Title: SPT10 (Protein SPT10) in Saccharomyces cerevisiae [P35208]

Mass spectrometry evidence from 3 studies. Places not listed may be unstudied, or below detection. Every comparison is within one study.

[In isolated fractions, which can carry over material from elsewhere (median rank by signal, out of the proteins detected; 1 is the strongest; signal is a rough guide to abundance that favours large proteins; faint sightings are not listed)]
  cultured cells, chromatin	rank 700 of 4600 (1 study)

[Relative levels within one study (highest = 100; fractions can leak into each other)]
  fractions of cultured cells: 3,000 g pellet 100, 78,000 g pellet 94, 24,000 g pellet 83, 1,000 g pellet 70, down to 6,000 g pellet 68

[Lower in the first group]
  Zeocin vs untreated, in wild-type cells — chromatin fraction of alpha-factor G1-arrested Saccharomyces cerevisiae cells — 2.1-fold (n=3)